## Glycine max LOC100816684, Histidinol dehydrogenase, chloroplastic

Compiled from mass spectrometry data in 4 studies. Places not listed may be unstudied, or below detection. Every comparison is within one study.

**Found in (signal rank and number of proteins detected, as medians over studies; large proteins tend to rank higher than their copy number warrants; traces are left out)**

* leaf — no. 1700 of 7200 (1 study)
* seed — no. 1400 of 3500 (1 study)
* root — no. 1800 of 5500 (1 study)
* alternative protein food — no. 2000 of 4300 (1 study)